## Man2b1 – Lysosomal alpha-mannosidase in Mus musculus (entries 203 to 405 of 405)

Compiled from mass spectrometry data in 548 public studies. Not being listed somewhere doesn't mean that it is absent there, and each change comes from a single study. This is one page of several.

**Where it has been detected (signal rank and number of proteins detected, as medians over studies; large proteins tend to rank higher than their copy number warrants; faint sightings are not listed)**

cultured hippocampal neurons — #2700 of 4400 (1 study)
right ventricle — #2900 of 5100 (1 study)
heart — #2900 of 4800 (9 studies, middle half 1800 to 3000)
Paneth cells (Mus musculus with Salmonella enterica) — #2800 of 4600 (1 study)
CGR8 cells — #3300 of 6000 (1 study)
spleen B cells — #3300 of 5900 (2 studies, 3200 to 3300)
cardiomyocytes — #3200 of 5800 (2 studies, 3200 to 3300)
Paneth cells — #2900 of 4600 (1 study)
E0771 cells — #3400 of 6000 (1 study)
preCFU-E bone marrow progenitors — #2900 of 4400 (1 study)
embryonic stem cells — #3100 of 5000 (15 studies, middle half 2800 to 3300)
MEF cells — #3200 of 5100 (1 study)
quadriceps muscle — #3100 of 4700 (2 studies, 2700 to 3500)
AML12 cells — #3400 of 5800 (2 studies, 2300 to 4600)
hippocampal neurons — #3900 of 7300 (2 studies, 3100 to 4600)
iKras PDAC cells — #3300 of 5100 (1 study)
brain — #3900 of 6900 (11 studies, middle half 3300 to 5100)
NSC-34 cells — #3700 of 6300 (1 study)
neural stem cells — #3800 of 6500 (2 studies, 2000 to 5600)
dorsal root ganglion — #4300 of 7900 (3 studies, 1300 to 4900)
cerebral cortex — #4100 of 7000 (3 studies, 2700 to 4300)
embryo — #3700 of 5700 (1 study)
pancreatic cancer organoids — #3500 of 5100 (1 study)
gastruloids — #3500 of 5000 (1 study)
retina — #4200 of 7300 (3 studies, 2200 to 4600)
C2C12 cells — #4200 of 7200 (1 study)
anterior presomitic mesoderm — #4400 of 7500 (1 study)
thalamus — #4700 of 8800 (1 study)
NIH-3T3 cells — #4100 of 6800 (1 study)
tenocytes — #4000 of 6200 (1 study)
posterior presomitic mesoderm — #4400 of 7400 (1 study)
primary myoblasts — #4000 of 6000 (1 study)
lung adenocarcinoma cells — #3800 of 5500 (1 study)
somites — #4500 of 7500 (1 study)
hepatoma cells — #4800 of 8600 (1 study)

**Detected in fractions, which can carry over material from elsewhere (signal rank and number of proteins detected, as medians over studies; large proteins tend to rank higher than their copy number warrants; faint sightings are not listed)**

8661 pancreatic cancer cells, culture medium — #66 of 2600 (1 study)
pancreatic cancer cell lines, culture medium — #60 of 650 (1 study)
brain endothelial cells, culture medium — #110 of 2000 (1 study)
bone marrow-derived macrophages, extracellular vesicles — #83 of 830 (1 study)
mast cells, secretome — #62 of 340 (1 study)
9091 pancreatic cancer cells, culture medium — #180 of 2700 (1 study)
bone marrow-derived macrophages, culture medium — #130 of 1200 (1 study)
splenic dendritic cells, intracellular compartment — #150 of 1500 (1 study)
reprogrammed hepatocytes, culture medium — #160 of 1700 (1 study)
mast cell intracellular traps, secretome — #96 of 440 (1 study)
blood serum, glycoprotein enrichment — #120 of 600 (1 study)
MC38 cells, culture medium — #220 of 1800 (1 study)
bone marrow, membranes — #570 of 8500 (1 study)
pancreas, peptide fraction (molecular weight cut-off filtrate) — #140 of 470 (1 study)
SCLC cells, extracellular vesicles — #310 of 2300 (1 study)
astrocytes, culture medium — #420 of 3400 (1 study)
bone marrow neutrophils, neutrophil extracellular traps — #500 of 4600 (1 study)
3T3-J2 fibroblasts, culture medium — #240 of 1100 (1 study)
bone marrow-derived macrophages, phagosomes — #350 of 2100 (1 study)
embryonic fibroblasts, culture medium — #370 of 2300 (2 studies, 260 to 470)
pancreatic cancer cells, culture medium — #430 of 2800 (1 study)
bone marrow c-Kit+ cells, culture medium — #300 of 1000 (1 study)
liver, membranes — #380 of 1600 (1 study)
primary hepatocytes, insoluble fraction — #460 of 2200 (1 study)
kidney tubular epithelial cells, mitochondria — #370 of 1400 (1 study)
liver, mitochondria — #460 of 2000 (5 studies, 340 to 670)
J774 macrophages, light membranes — #570 of 3100 (1 study)
fibroblasts, culture medium — #470 of 1900 (2 studies, 330 to 610)
bone marrow, cytoplasm — #1000 of 7300 (1 study)
bone marrow-derived dendritic cells, phagosomes — #600 of 2300 (1 study)
bone marrow neutrophils, neutrophil extracellular traps (Mus musculus with SFTS virus) — #850 of 4200 (1 study)
primary hepatocytes, culture medium — #720 of 2900 (1 study)
liver, cytoplasm — #1200 of 6600 (1 study)
liver, post-nuclear supernatant — #970 of 3800 (1 study)
cancer-associated fibroblasts, culture medium — #980 of 3400 (1 study)
gonadal white adipocytes, culture medium — #1400 of 6900 (1 study)
brain endothelial cells, extracellular vesicles — #1200 of 4900 (1 study)

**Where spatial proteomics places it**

lysosome — kidney, liver, E14TG2a cells

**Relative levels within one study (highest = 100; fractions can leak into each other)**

right atrium 100, left atrium 94, left ventricle 40, right ventricle 38
liver 100, kidney 54, brain 26
lung 100, spleen 36, thymus 22, kidney 21
cultured microglia 100, microglia 39, BV-2 cells 22
liver 100, kidney 78, brain 37
bone marrow 100, liver 99, spleen 49, kidney 48, down to brain 15
fractions of 4T1 cells: motile vesicles 100, 2800 g pellet 41, blebbisomes 23, large extracellular vesicles 17, down to small extracellular vesicles 9

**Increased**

conditioned medium of lethally irradiated mouse 3T3-J2 fibroblast feeder cells; low-quality vs standard-quality feeder layer, medium at 16 h: 1.8x (n=3)
adipocyte-derived extracellular vesicles from epididymal white adipose tissue of male C57BL/6J mice, isolated by ultracentrifugation; obese vs lean mice, ultracentrifugation-isolated AdEVs: 1.7x (n=4)
splenic CD23+ B cells from mice, purified and stimulated in vitro; TLR9 ligand added vs none, in wild-type B cells stimulated with anti-IgM and anti-CD40: 1.8x (n=4)
splenic CD23+ B cells from mice, purified and stimulated in vitro; TLR9 ligand added vs none, in Rock1 knockout B cells stimulated with anti-IgM and anti-CD40: 1.8x (n=4)
B cells purified from lymph nodes of adult C57BL/6 mice; anti-IgM + anti-CD40 + IL-4 (40 h) vs naive: 1.5x (n=3)
B cells purified from lymph nodes of adult C57BL/6 mice; anti-IgM + IL-4 (40 h) vs naive: 1.5x (n=3)
mouse Ba/F3 cells expressing FLT3-ITD with the insertion in the juxtamembrane domain; quizartinib (24 h) vs untreated: 1.9x (n=4)
sorted CD45-intermediate B220-intermediate IgM-negative pro- and pre-B cell precursors from bone marrow of mice; leukemia with heterozygous mutant IL7R vs control pro/pre-B cells: 1.7x (n=3)
conditioned serum-free medium of differentiated C2C12 myotubes; insulin (10 nM, 6 h) vs untreated: 2x (n=5)
cecum of adult female C57BL/6J mice; germ-free vs conventional microbiota: 2.1x (n=7)
cerebrospinal fluid of old mice; APPPS1 transgenic vs non-transgenic: 1.9x (n=8)
cerebrospinal fluid of mice; A30P alpha-synuclein transgenic vs wild type, at 18 months of age: 1.5x (n=6)
cerebrospinal fluid of mice; 18 months vs 3 months of age, A30P transgenic: 2.3x (n=6)
cerebrospinal fluid of adult female mice; 5xFAD (isotype IgG) vs wild type (PBS): 8.3x (n=5)
corpus callosum of mice; lysolecithin lesion at 7 dpi vs no injection: 2.7x (n=4)
corpus callosum of mice; lysolecithin lesion at 14 dpi vs no injection: 2.2x (n=5)
mouse E14Tg2a embryonic stem cells; PD0325901 only (CHIR99021 withdrawn) for 3 days vs 2iL: 1.6x (n=3)
female 1.8 XX mouse embryonic stem cells; Klhl13 and Dusp9 heterozygous deletion vs XX wild type: 1.5x (n=6)
epididymal visceral white adipose tissue of mice; 8 weeks high-fat diet vs 8 weeks regular chow: 5.5x (n=5)
epididymal visceral white adipose tissue of mice; 4 weeks high-fat diet then 4 weeks chow vs 8 weeks regular chow: 4.4x (n=5)
hippocampus of female mice; Tg-SwDI vs wild type, both placebo treated: 1.3x (n=4)
neutrophils differentiated from mouse Hoxb8 cells for 4 days vs mouse Hoxb8 cell-derived progenitors, before differentiation; day 4 neutrophils vs day 0 progenitors, control cells: 4x (n=3)
immortalized bone-marrow-derived macrophages from mice; extracellular lipid IVa vs extracellular Kdo2-lipid A (1 ng/mL, 24 h): 1.7x (n=3)
kidney of adult mice; unilateral ureteral obstruction vs sham operation: 2.8x (n=5)
lungs of adult mice with doxycycline-inducible Nedd4-2 deletion in lung epithelial cells and littermate controls; Nedd4-2 conditional knockout vs control, both on vehicle food: 1.6x (n=8)
lung tissue of mice; bleomycin-induced fibrosis at day 28 vs healthy day 0: 1.9x (n=4)
lung tissue of mice; bleomycin vs saline, in Vcan heterozygous mice: 4.3x (n=3)
quiescent primary lung fibroblasts from mice, grown to confluence in culture; 32 °C vs 37 °C, both in 350 mOsm/l medium: 1.5x (n=2)
cultured primary mouse mast cells; IgE and IL-4 vs untreated: 1.6x (n=4)
allograft tumors of mouse melanoma cells grown in C57BL/6 mice; Ndufs4 knockout vs non-targeting control: 1.4x (n=4)
mouse MH22a hepatoma cells; tirapazamine-resistant subline (kept in 5 µM tirapazamine) vs parental line: 1.4x (n=3)
pancreatic islets of female mice; beta-cell Vps41 knockout vs floxed control: 2.4x (n=3)
right ventricle of mice; Pkp2 conditional knockout vs control: 1.5x (n=5)
right ventricle of adult mice; chronic hypoxia vs standard chow diet (normoxia): 1.6x (n=4)

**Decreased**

conditioned medium of lethally irradiated mouse 3T3-J2 fibroblast feeder cells; low-quality vs standard-quality feeder layer, medium at 6 h: 1.7x (n=3)
splenic B cells from Cd23-cre mice activated for 24 h on CD40L-expressing feeder cells with IL-4; Eif4a1 knockout vs wild type: 2.6x (n=3)
naive CD4 T cells from mouse lymph nodes, FACS sorted and activated for 20 h on plate-bound anti-CD3 and anti-CD28; Cmtr1 conditional knockout vs control: 1.4x (n=4)
primary B cells from mouse lymph nodes, activated in culture; LPS + IL-4 stimulation vs naive: 2.6x (n=3)
primary B cells from mouse lymph nodes, activated in culture; rapamycin vs no rapamycin, both with anti-IgM + anti-CD40 + IL-4: 1.8x (n=3)
primary B cells from mouse lymph nodes; activated vs naive: 1.8x (n=3)
CD19+ B cells sorted from lymph nodes of adult C57BL/6 mice; LPS and IL-4 (24 h) vs naive: 2x (n=3)
B cells purified from lymph nodes of adult C57BL/6 mice; anti-CD40 (40 h) vs naive: 1.6x (n=3)
single pre-implantation mouse embryos; FOXO inhibitor vs none, both with L-carnitine under mTOR inhibitor for 5 days: 2x (n=5)
blood plasma of aged female C57BL/6J mice; HFpEF model (high-fat diet plus angiotensin II, vehicle) vs sham control on chow: 3.5x (n=6)
blood plasma of C57BL/6 (Black) mice; 5 days after Trypanosoma brucei brucei infection vs before infection, in control Black mice: 3.4x (n=4)
blood plasma of haptoglobin-knockout mice; 5 days after Trypanosoma brucei brucei infection vs before infection, in haptoglobin-knockout mice: 2.5x (n=4)
blood plasma of C57BL/6 (Black) mice; 12 days after Trypanosoma brucei brucei infection vs before infection, in control Black mice: 2.3x (n=3)
blood plasma of haptoglobin-knockout mice; 12 days after Trypanosoma brucei brucei infection vs before infection, in haptoglobin-knockout mice: 1.9x (n=3)
FACS-sorted blood progenitor cells from mice; GATA-2 -77 enhancer mutant vs wild type: 1.5x (n=3)
bone marrow-derived macrophages differentiated in vitro with M-CSF from C57BL/6J mice; LPS (10 ng/ml, 24 h) vs untreated: 1.7x (n=4)
bone marrow-derived macrophages from C57BL/6 mice differentiated in culture with M-CSF; PGN4.9 nanoadjuvant vs no nanoadjuvant, in IL-4-polarised macrophages: 3.4x (n=3)
bronchoalveolar lavage fluid of mice; LPS (48 h) vs unchallenged, wild type mice: 1.9x
bronchoalveolar lavage fluid of mice; LPS (48 h) vs unchallenged, mannose receptor knockout mice: 2.1x
anti-CD3-activated CD8 T cells from spleens of OT-I/Cas9 mice, expanded in culture; Tmed10 knockout vs non-targeting control sgRNA: 1.8x (n=6)
cerebrospinal fluid of 3-month-old C57BL/6J mice; pexidartinib (PLX3397) microglia depletion vs untreated control: 3.8x (n=9)
EpCAM+ colonic epithelial cells sorted from distal colon of C57BL/6 mice; wild-type C. rodentium-attached cells (6 dpi) vs uninfected: 1.7x (n=3)
EpCAM+ colonic epithelial cells sorted from distal colon of C57BL/6 mice; CRM12 C. rodentium-attached cells (6 dpi) vs uninfected: 1.3x (n=3)
cytotoxic CD8+ T cells (CTL) generated in culture from P14 TCR-transgenic mouse lymphocytes; TCR restimulation (4 h) vs unstimulated: 2.8x (n=3)
mouse embryonic stem cells (E14TG2a) differentiated towards epiblast-like cells; 48 h of epiblast-like cell induction vs untreated: 2.3x (n=4)
mouse embryonic stem cells (E14TG2a) differentiated towards epiblast-like cells; 72 h of epiblast-like cell induction vs untreated: 2.6x (n=4)
mouse E14Tg2a embryonic stem cells; serum/LIF steady state vs 2iL ground state: 2.9x (n=3)
mouse E14Tg2a embryonic stem cells; epiblast-like stem cells (72 h) vs 2iL ground state: 1.8x (n=3)
mouse E14Tg2a embryonic stem cells; 2iL to serum/LIF for 1 day vs 2iL: 1.5x (n=3)
mouse E14Tg2a embryonic stem cells; 2iL to serum/LIF for 3 days vs 2iL: 2.1x (n=3)
mouse E14Tg2a embryonic stem cells; 2iL to serum/LIF for 7 days vs 2iL: 1.9x (n=3)
epiblast-like cells differentiated for 48 h from mouse J1 embryonic stem cells vs naive mouse J1 embryonic stem cells cultured in 2i/LIF; epiblast-like cells (48 h differentiation) vs naive embryonic stem cells, both wild type: 2x (n=3)
Hoxb8-immortalized myeloid progenitors from C57BL/6 mice differentiated into macrophages in culture; CCDC134 knockout vs control sgRen: 1.9x (n=4)
immortalized adult-derived mouse microglial (IMG) cells; LPS (24 h) vs untreated, in wild type cells: 2.2x (n=3)
immortalized adult-derived mouse microglial (IMG) cells; LPS (24 h) vs untreated, in Kdm5b knockout cells: 2.1x (n=3)
immortalised bone marrow-derived macrophages (iBMDM) from mice, control sgRNA; LPS (12 h) vs untreated: 1.5x (n=4)
immortalized bone-marrow-derived macrophages from mice; Pam3CSK4 (100 ng/mL, 6 h) vs untreated: 2.2x (n=3)
immortalized bone-marrow-derived macrophages from mice; extracellular Kdo2-lipid A (1 ng/mL, 24 h) vs untreated: 1.8x (n=3)
immortalized bone-marrow-derived macrophages from mice; Pam3CSK4 priming then transfected Kdo2-lipid A vs untreated: 1.9x (n=3)
immortalized bone-marrow-derived macrophages from mice; Pam3CSK4 priming then transfected lipid IVa vs untreated: 1.6x (n=3)
immortalized mouse macrophages (wild type); LPS (6 h) vs untreated: 1.9x (n=3)
immortalized mouse macrophages (wild type); LPS (24 h) vs untreated: 3.1x (n=3)
immortalized mouse macrophages with CRISPR MARCKS knockout; LPS (24 h) vs untreated, in MARCKS knockout cells: 2.7x (n=3)
intestinal epithelial cells isolated from the colon of mice; wild-type Citrobacter rodentium infection vs uninfected: 1.4x (n=2)
J774.2 mouse macrophage cells; Mycobacterium tuberculosis infection (MOI 5, 24 h) vs uninfected: 1.5x (n=3)
extracellular vesicles from J774 mouse macrophage cultures; Coxiella burnetii infection vs uninfected: 2.1x
kidney of C57BL/6J mice; 4 weeks vs 1 week of age: 2.5x (n=10)
kidney of adult male C57BL/6 mice; sepsis-associated acute kidney injury vs sepsis without kidney injury, both 24 h after LPS: 2.2x (n=6)
mitochondria isolated from liver of adult C3H/HeJ mice; DEN-induced tumor vs saline-treated liver: 1.5x (n=8)
liver of mice; HPRT1 DsiRNA lipid nanoparticles vs no lipid nanoparticles, LDLR knockout: 2.2x (n=3)
liver of adult male C57BL/6J mice; high-fat diet vs normal chow diet: 2x (n=2)
liver of C57BL/6J mice; 4 weeks vs 1 week of age: 1.6x (n=10)
livers of adult female mice after 24 h fasting; hepatocyte Tsc1 knockout vs wild type: 1.4x (n=4)
cytoplasmic fraction of livers from 3-month-old C57BL/6 mice; hepatocyte-specific Atg7 knockout vs control: 1.8x
mouse macrophages in culture; Neisseria OMVs (50 µg/mL, 24 h) vs PBS: 1.9x (n=3)
mouse MIN6 pancreatic beta-cells; Tmed6 knockdown vs control: 1.5x (n=4)
small extracellular vesicles secreted by mouse MIN6 beta cells; EVs from cytokine-treated cells vs EVs from untreated cells: quantified only in control EVs (n=3)
MutuDC dendritic cell line from mouse; CpG vs mock: 2.4x (n=3)
conditioned medium of cultured pancreatic cancer cells derived from KPCP mouse tumors; BB94 vs DMSO: 1.6x (n=3)
sorted male germ cells from mouse testis; zygotene vs leptotene spermatocytes: 1.5x (n=3)
sorted male germ cells from mouse testis; early pachytene vs zygotene spermatocytes: 1.6x (n=3)
sorted male germ cells from mouse testis; early diplotene vs late pachytene spermatocytes: 1.7x (n=3)

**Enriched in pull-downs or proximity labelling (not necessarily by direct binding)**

anti-HA pull-downs from immortalized mouse embryonic fibroblasts; LysoTag lysosome IP vs mock IP, wild-type VPS35: 30x (n=6)
anti-HA pull-downs from immortalized mouse embryonic fibroblasts; LysoTag lysosome IP vs mock IP, VPS35 D620N: 43x (n=6)
anti-HA pull-downs from homozygous VPS35 D620N knock-in mouse embryonic fibroblasts; LysoTag lysosome IP vs mock IP: 17x (n=6)
lysosomal immunoprecipitates from doxycycline-inducible Cas9 mouse embryonic fibroblasts expressing TMEM192 tags; TMEM192-3xHA Lyso-IP vs TMEM192-2xFlag control IP: 3.8x (n=4)
phagosome lumen proximity-labeling pull-downs from immortalized mouse bone marrow-derived macrophages; HRP-coated bead phagosome labeling vs BSA-coated bead (no HRP) control: quantified only in HRP bead (n=3)
lysosome immunoprecipitates from liver of adult mice; LysoTag (L+) lysosome IP vs control (L-) IP: 76x (n=3)
streptavidin pull-downs from mouse MuTuDC dendritic cells expressing TurboID-IRAP; biotin added vs no biotin, after yeast cell uptake: quantified only in with biotin (n=4)
anti-HA lysosome immunoprecipitates from mouse Neuro-2a neuroblastoma cells; TMEM192-3xHA anti-HA LysoIP vs untagged background, cells expressing human APOE4: 17x (n=3)

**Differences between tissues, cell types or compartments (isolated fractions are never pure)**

extracellular vesicles from mouse 4T1 breast cancer cells; MoVes vs small EVs: 12x higher (n=3)
extracellular vesicles from mouse 4T1 breast cancer cells; MoVes vs large EVs: 5x higher (n=3)
Mus musculus; brain capillary fraction vs whole brain lysate: 4.8x higher (n=4)
Mus musculus; isolated brain endothelial cells vs full brain tissue: 5.2x higher (n=4)
Mus musculus; GFP-positive interneurons vs GFP-negative cells, both sham: 2.5x lower (n=6)
FACS-sorted cells from mouse embryonic stem cell-derived gastruloids; RFP-positive vs reporter-negative cells: 1.5x higher (n=3)
Mus musculus; kidney vs brain: 2.1x higher (n=2)
heart tissue of mice; left atrium vs left ventricle: 2x higher (n=3)
hepatocytes sorted by CD73 and E-cadherin from mouse liver; lobule layer 8 vs lobule layer 1: 1.8x higher (n=5)
Mus musculus; liver vs brain: 3.9x higher (n=2)
Mus musculus; liver vs brain: 2.7x higher (n=2)
Mus musculus; lung vs kidney: 3.9x higher (n=3)
Mus musculus; pDC vs cDC1: 4x lower (n=4)
Mus musculus; pDC vs cDC2: 1.7x lower (n=4)
Mus musculus; preCFU-E vs preMegE, both wild type: 1.6x lower (n=3)
heart tissue of mice; right atrium vs right ventricle: 2.5x higher (n=3)
Mus musculus T-cell blasts; TIS vs parental cell lysate: 3.7x higher (n=3)
Mus musculus; thymus vs spleen: 1.8x lower (n=3)